== Felis catus ANXA11 – Annexin ==

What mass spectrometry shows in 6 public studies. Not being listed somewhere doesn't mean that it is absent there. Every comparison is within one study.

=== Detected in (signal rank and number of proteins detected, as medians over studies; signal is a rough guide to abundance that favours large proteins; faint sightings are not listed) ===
skeletal muscle  rank 240 of 2100 (1 study)
adipose tissue  rank 120 of 350 (1 study)
heart  rank 210 of 530 (1 study)
connective tissue  rank 410 of 1800 (1 study)
renal medulla  rank 590 of 2400 (1 study)
blood serum  rank 480 of 1600 (1 study)
renal cortex  rank 640 of 2600 (1 study)
brain  rank 460 of 1300 (1 study)
oocytes  rank 1300 of 3200 (1 study)